VIT_00s0225g00220 (MHD domain-containing protein) in Vitis vinifera

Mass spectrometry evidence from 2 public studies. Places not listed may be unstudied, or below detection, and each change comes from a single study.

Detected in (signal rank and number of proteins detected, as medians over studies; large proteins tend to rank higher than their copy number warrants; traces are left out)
- berry mesocarp: rank 930 of 1400 (1 study)
- leaf petiole (Vitis vinifera with Grapevine red blotch virus): rank 1800 of 4000 (1 study)
- leaf petiole: rank 2200 of 3900 (1 study)

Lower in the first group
- post-veraison vs pre-veraison — berry mesocarp of Niagara Rosada grapevine — 2.2x (n=3)
- post-veraison vs veraison — berry mesocarp of Niagara Rosada grapevine — 2.2x (n=3)